**Homo sapiens CXCL8 (Interleukin-8) [P10145]**

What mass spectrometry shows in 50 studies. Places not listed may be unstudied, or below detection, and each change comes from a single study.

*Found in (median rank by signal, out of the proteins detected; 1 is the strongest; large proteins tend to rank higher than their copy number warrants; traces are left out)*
* microglia	#960 of 7200 (1 study)
* lymph node perfusate	#720 of 1500 (1 study)
* drain fluid	#650 of 1100 (1 study)
* cerebrospinal fluid	#660 of 1000 (1 study)
* DKFZ-BT66 cells	#1800 of 5700 (1 study)
* monocyte-derived macrophages	#1700 of 5100 (2 studies, 1400 to 2000)
* monocytes	#1400 of 3000 (1 study)
* astrocytes (Homo sapiens with Severe acute respiratory syndrome coronavirus 2)	#2200 of 5600 (1 study)
* uterine fluid	#1500 of 2400 (1 study)
* astrocytes (Homo sapiens with Human immunodeficiency virus 1 with Severe acute respiratory syndrome coronavirus 2)	#2600 of 5600 (1 study)
* ovarian carcinoma	#2700 of 4400 (1 study)
* SNU-C5 cells (Homo sapiens with Escherichia coli)	#3900 of 9100 (1 study)
* astrocytes	#3700 of 5600 (1 study)
* lung	#4700 of 8800 (1 study)
* endothelial colony forming cells	#5200 of 8300 (1 study)

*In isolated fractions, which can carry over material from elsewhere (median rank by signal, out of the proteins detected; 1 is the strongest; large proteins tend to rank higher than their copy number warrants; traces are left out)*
* HS-5 cells, culture medium	#50 of 1900 (1 study)
* hTERT-RPE1 cells, culture medium	#55 of 540 (1 study)
* MIA PaCa-2 cells, culture medium	#160 of 2600 (2 studies, 91 to 240)
* mesenchymal stem cells, culture medium	#110 of 950 (1 study)
* adipose-derived mesenchymal stem cells, culture medium	#73 of 270 (1 study)
* HUVEC, culture medium	#290 of 3100 (1 study)
* PANC-1 cells, culture medium	#280 of 2800 (1 study)
* glioblastoma cells, culture medium	#310 of 2400 (1 study)
* ASC52telo cells, extracellular vesicles	#480 of 3700 (1 study)
* bone marrow mesenchymal stem cells, culture medium	#240 of 870 (1 study)
* engineered vascular tissue, soluble extract	#2200 of 8100 (1 study)

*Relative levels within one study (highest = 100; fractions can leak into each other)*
* thyroid cancer cells 100, pleura cancer cell lines 10, central nervous system cancer cell lines 3, endometrium cancer cell lines 3, down to soft tissue cancer cell lines 1
* SUM149PT cells 100, BT-20 cells 11, CAL-51 cells 7, HCC1143 cells 7, down to T47D cells 4

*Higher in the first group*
* ITM2B knockdown vs control — migrasomes purified from human 786-O renal carcinoma cells — 1.6x (n=3)
* nsp15 H235A EndoU mutant vs wild-type SARS-CoV-2 (72 h) — human stem cell-derived lung alveolar type II epithelial cells — 2.6x (n=3)
* inflammatory cytokines (TNF-alpha, IL-6, sIL-6R) vs untreated — culture medium of human articular cartilage explants — 850x (n=3, technical repeats)
* cytokines plus injury vs untreated — culture medium of human articular cartilage explants — 970x (n=3, technical repeats)
* SARS-CoV-2 infection vs mock — primary human brain astrocytes cultured from healthy cortical tissue — 3x (n=3)
* HIV-1 and SARS-CoV-2 co-infection vs mock — primary human brain astrocytes cultured from healthy cortical tissue — 2.3x (n=3)
* HSV-1 infection 36 h vs 0 h — human gingival fibroblasts cultured in vitro — 12x (n=3)
* HSV-1 infection 48 h vs 0 h — human gingival fibroblasts cultured in vitro — 7.6x (n=3)
* HSV-1 infection 72 h vs 0 h — human gingival fibroblasts cultured in vitro — 17x (n=3)
* simvastatin (25 µM, 48 h) vs vehicle control — human HepG2 cells — quantified only in simvastatin (n=3, technical repeats)
* CD44 siRNA knockdown vs control — human Hs578T breast cancer cells — 2x (n=3)
* LPS and flagellin (3 h) vs untreated — preterm infant-derived intestinal epithelial organoid monolayers — 4.4x (n=30)
* LPS (6 h) vs unstimulated — human iPSC-derived macrophages (KOLF2 line) differentiated in culture — 16x (n=3)
* LPS (24 h) vs unstimulated — human iPSC-derived macrophages (KOLF2 line) differentiated in culture — 14x (n=3)
* erdafitinib-resistant vs parental — human JMSU1 bladder cancer cells — quantified only in resistant (n=3)
* pitavastatin (24 h) vs DMSO, in BRAF-inhibitor resistant cells — human K029A melanoma cells — 8.3x (n=3)
* chronic BRAF-inhibitor resistant vs parental, both DMSO-treated — human K029A melanoma cells — 1.6x (n=3)
* palbociclib (7 days) vs DMSO — serum-free culture medium of human MDA-MB-231 breast cancer cells — 3.6x (n=3)
* LPS (4 h) vs untreated — human monocyte-derived dendritic cells differentiated in culture from blood monocytes — quantified only in LPS 4 h (n=5)
* TGFb1 (20 ng/ml, 5 h) vs untreated, both with control siRNA — conditioned medium of immortalized Duchenne muscular dystrophy human myotubes — 7.2x (n=3)
* IL-1β priming vs unprimed — conditioned medium of placenta-derived mesenchymal stromal cells from human donors — 26x (n=3)
* 2 days after wounding vs 1 day after wounding — full-thickness skin biopsies from leg wounds of healthy older adults — 1.7x (n=14)
* 7 days after wounding vs 1 day after wounding — full-thickness skin biopsies from leg wounds of healthy older adults — 2.6x (n=14)
* CDS2 knockout vs control sgRNA — human SK-MEL-2 melanoma cells — quantified only in SK-MEL-2 sgCDS2 (n=4)
* LPS (100 ng/ml, 8 h) vs unstimulated — PMA-differentiated human THP-1 cells expressing dCas9-KRAB (CRISPRi) — 9.9x (n=6)
* M1 polarisation (IFN-γ and LPS) vs unpolarised M0 — serum-free conditioned medium from PMA-differentiated human THP-1 macrophages — quantified only in M1 (n=3)
* reconditioning with whole blood vs decellularized — tissue-engineered human veins — 5.2x (n=15)

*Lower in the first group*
* STM METTL3 inhibitor vs DMSO — secreted proteins in conditioned medium of cultured human cells — 1.8x (n=4)
* 5 µM clomiphene citrate (24 h) vs untreated — secretome of human fallopian tube secretory epithelial cells expanded in culture from tubal tissue — 1.5x (n=3)
* LYN knockout vs wild type — secreted proteins in serum-free conditioned medium of human HS-5 bone marrow stromal cells — 6x (n=3)
* 5 uM alpha-amanitin (24 h) vs DMSO control — secretome (conditioned medium) of human Huh-7 cells — 3.4x (n=2)
* pitavastatin plus GGPP vs pitavastatin alone, in BRAF-inhibitor resistant cells — human K029A melanoma cells — 11x (n=3)
* TGF-β1 vs untreated — conditioned medium of human LX-2 hepatic stellate cell line — 3.2x (n=4)
* MVA infection (12 h) vs mock-infected (12 h) — PMA-differentiated human THP-1 macrophages — 3.1x (n=2)
* MVA infection with cytosine arabinoside (12 h) vs mock-infected (12 h) — PMA-differentiated human THP-1 macrophages — 2.3x (n=2)